# Whole-proteome changes in human HEK293T cells overexpressing HBO1 (KAT7)

HBO1, encoded by KAT7, is a MYST-family lysine acetyltransferase that mainly modifies histone H3K14 and H4 tails. This study showed that it can also transfer benzoyl groups onto lysine. HEK293T cells were transiently transfected with an HBO1 expression plasmid or with an empty vector, and whole-cell proteomes were compared.

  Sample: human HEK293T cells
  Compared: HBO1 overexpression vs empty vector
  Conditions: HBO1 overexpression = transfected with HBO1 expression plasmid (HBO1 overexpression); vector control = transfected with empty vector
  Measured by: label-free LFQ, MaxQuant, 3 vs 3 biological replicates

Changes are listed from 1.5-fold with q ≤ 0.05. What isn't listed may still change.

Of 5339 proteins compared, 97 were higher and 64 lower in “HBO1 overexpression” than in “vector control”.

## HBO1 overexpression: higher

| Symbol | Accession | Factor | Replicates agreeing |
| --- | --- | --- | --- |
| KAT7 | O95251 | 60-fold | 3/3 |
| HSPB1 | P04792 | 3.2-fold | 3/3 |
| DNAJB4 | Q9UDY4 | 1.8-fold | 3/3 |

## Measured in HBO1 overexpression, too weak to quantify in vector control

| Symbol | Accession | Replicates detected |
| --- | --- | --- |
| GSPT2 | Q8IYD1 | 3/3 |
| DNM3 | Q9UQ16 | 3/3 |
| ARGLU1 | Q9NWB6 | 3/3 |
| PLEKHH3 | Q7Z736 | 3/3 |
| ZNF593 | O00488 | 3/3 |
| ZFYVE19 | Q96K21 | 3/3 |
| KIF20B | Q96Q89 | 3/3 |
| FIG4 | Q92562 | 3/3 |
| COL12A1 | Q99715 | 3/3 |
| TNRC6A | Q8NDV7 | 3/3 |
| PTPN2 | P17706 | 3/3 |
| JAGN1 | Q8N5M9 | 3/3 |
| ZFP62 | Q8NB50 | 3/3 |
| DNTTIP1 | Q9H147 | 3/3 |
| ALKBH2 | Q6NS38 | 3/3 |
| DNAH10 | Q8IVF4 | 3/3 |
| ARRB1 | P49407 | 3/3 |
| C9orf40 | Q8IXQ3 | 3/3 |
| RNF181 | Q9P0P0 | 3/3 |
| TAX1BP3 | O14907 | 3/3 |
| KIAA0319L | Q8IZA0 | 3/3 |
| MPC1 | Q9Y5U8 | 3/3 |
| CTSL | P07711 | 3/3 |
| FER | P16591 | 3/3 |
| BLOC1S5 | Q8TDH9 | 3/3 |
| INPP5B | P32019 | 3/3 |
| KMT2C | Q8NEZ4 | 3/3 |
| ZNF106 | Q9H2Y7 | 3/3 |
| SRSF8 | Q9BRL6 | 3/3 |
| REEP4 | Q9H6H4 | 3/3 |
| NME6 | O75414 | 3/3 |
| RAB8B | Q92930 | 3/3 |
| KDM3A | Q9Y4C1 | 3/3 |
| CEP131 | Q9UPN4 | 3/3 |
| RDH10 | Q8IZV5 | 3/3 |
| SLC7A6OS | Q96CW6 | 3/3 |
| VANGL1 | Q8TAA9 | 3/3 |
| STOM | P27105 | 3/3 |
| FADS1 | O60427 | 3/3 |
| SLC35B2 | Q8TB61 | 3/3 |
| SIX1/SIX2 | Q15475 | 3/3 |
| PCGF1 | Q9BSM1 | 3/3 |
| THEM4 | Q5T1C6 | 3/3 |
| CDKN2C | P42773 | 3/3 |
| MTFR2 | Q6P444 | 3/3 |
| TRAPPC5 | Q8IUR0 | 3/3 |
| CEP55 | Q53EZ4 | 3/3 |
| CHURC1 | Q8WUH1 | 3/3 |
| C18orf21 | Q32NC0 | 3/3 |
| TMEM181 | Q9P2C4 | 3/3 |
| ATF7 | P17544 | 3/3 |
| MAPKAPK5 | Q8IW41 | 3/3 |
| CNPY4 | Q8N129 | 3/3 |
| SLC1A4 | P43007 | 3/3 |
| FAM89A | Q96GI7 | 3/3 |
| FKRP | Q9H9S5 | 3/3 |
| RICTOR | Q6R327 | 3/3 |
| SGPP1 | Q9BX95 | 3/3 |
| STX3 | Q13277 | 3/3 |
| HLA-A | P04439 | 3/3 |
| P3H4 | Q92791 | 3/3 |
| CAPG | P40121 | 3/3 |
| VRK2 | Q86Y07 | 3/3 |
| THEM6 | Q8WUY1 | 3/3 |
| MTERF3 | Q96E29 | 3/3 |
| TTC13 | Q8NBP0 | 3/3 |
| TMEM115 | Q12893 | 3/3 |
| SLC12A9 | Q9BXP2 | 3/3 |
| MYBL2 | P10244 | 3/3 |
| PHF12 | Q96QT6 | 3/3 |
| YY1AP1 | Q9H869 | 3/3 |
| COBLL1 | Q53SF7 | 3/3 |
| RNPC3 | Q96LT9 | 3/3 |
| STBD1 | O95210 | 3/3 |
| PIGG | Q5H8A4 | 3/3 |
| PAPOLG | Q9BWT3 | 3/3 |
| GPBP1L1 | Q9HC44 | 3/3 |
| MRM1 | Q6IN84 | 3/3 |
| TRIO | O75962 | 3/3 |
| TTF1 | Q15361 | 3/3 |
| MTG1 | Q9BT17 | 3/3 |
| GYG2 | O15488 | 3/3 |
| AFTPH | Q6ULP2 | 3/3 |
| FBRS | Q9HAH7 | 3/3 |
| HJURP | Q8NCD3 | 3/3 |
| RBPMS | Q93062 | 3/3 |
| BBS2 | Q9BXC9 | 3/3 |
| DGKZ | Q13574 | 3/3 |
| AMBRA1 | Q9C0C7 | 3/3 |
| SLC37A3 | Q8NCC5 | 3/3 |
| PPM1L | Q5SGD2 | 3/3 |
| PPP1R14A | Q96A00 | 3/3 |
| DZIP3 | Q86Y13 | 3/3 |
| FANCA | O15360 | 3/3 |

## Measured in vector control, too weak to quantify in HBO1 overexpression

| Gene name | Protein id | Replicates detected |
| --- | --- | --- |
| CHMP1B | Q7LBR1 | 3/3 |
| EIF1 | P41567 | 3/3 |
| ATP5F1EP2/ATP5F1E | Q5VTU8 | 3/3 |
| TNFAIP8 | O95379 | 3/3 |
| HECTD4 | Q9Y4D8 | 3/3 |
| MTCL1 | Q9Y4B5 | 3/3 |
| SYNGR2 | O43760 | 3/3 |
| UBE2V1 | Q13404 | 3/3 |
| PTPN14 | Q15678 | 3/3 |
| LSM7 | Q9UK45 | 3/3 |
| MRPL57 | Q9BQC6 | 3/3 |
| C19orf53 | Q9UNZ5 | 3/3 |
| TMEM192 | Q8IY95 | 3/3 |
| SEPTIN5 | Q99719 | 3/3 |
| MAP9 | Q49MG5 | 3/3 |
| RAC3/RAC2 | P60763 | 3/3 |
| CRBN | Q96SW2 | 3/3 |
| DESI1 | Q6ICB0 | 3/3 |
| CYTH3/CYTH1/CYTH2 | O43739 | 3/3 |
| PLCL2 | Q9UPR0 | 3/3 |
| NBEA | Q8NFP9 | 3/3 |
| ZNF22 | P17026 | 3/3 |
| TNS3 | Q68CZ2 | 3/3 |
| MED28 | Q9H204 | 3/3 |
| CLTCL1 | P53675 | 3/3 |
| SLC19A2 | O60779 | 3/3 |
| TANC1 | Q9C0D5 | 3/3 |
| BLOC1S1 | P78537 | 3/3 |
| PJA2 | O43164 | 3/3 |
| HECA | Q9UBI9 | 3/3 |
| PDRG1 | Q9NUG6 | 3/3 |
| PSRC1 | Q6PGN9 | 3/3 |
| EVPL | Q92817 | 3/3 |
| MRPL35 | Q9NZE8 | 3/3 |
| TASOR2 | Q5VWN6 | 3/3 |
| BCL10 | O95999 | 3/3 |
| B4GAT1 | O43505 | 3/3 |
| LARP6 | Q9BRS8 | 3/3 |
| CEP250 | Q9BV73 | 3/3 |
| CDKN2AIPNL | Q96HQ2 | 3/3 |
| MEX3C | Q5U5Q3 | 3/3 |
| TRIM2 | Q9C040 | 3/3 |
| RASA2 | Q15283 | 3/3 |
| PKP2 | Q99959 | 3/3 |
| GPATCH1 | Q9BRR8 | 3/3 |
| PHRF1 | Q9P1Y6 | 3/3 |
| TRIM4 | Q9C037 | 3/3 |
| ACTR5 | Q9H9F9 | 3/3 |
| ELL | P55199 | 3/3 |
| MAP1A | P78559 | 3/3 |
| STX10 | O60499 | 3/3 |
| ANKRD50 | Q9ULJ7 | 3/3 |
| GNAO1 | P09471 | 3/3 |
| CEP192 | Q8TEP8 | 3/3 |
| WASHC2C | Q9Y4E1 | 3/3 |
| TMEM161A | Q9NX61 | 3/3 |
| KLHL13/KLHL9 | Q9P2N7 | 3/3 |
| ALS2 | Q96Q42 | 3/3 |
| PHF21A | Q96BD5 | 3/3 |
| CASP10 | Q92851 | 3/3 |
| NLRX1 | Q86UT6 | 3/3 |
| RPS6KB2 | Q9UBS0 | 3/3 |
| HPS5 | Q9UPZ3 | 3/3 |
| LRP1 | Q07954 | 3/3 |

KAT7 itself shows by far the largest increase, which confirms the overexpression. The heat shock protein HSPB1 and the co-chaperone DNAJB4 also rise, which may reflect a general stress response to high levels of a transiently expressed protein rather than a specific HBO1 function. Many other changes involve proteins detected in only one group, often at low abundance, so they should be read with caution.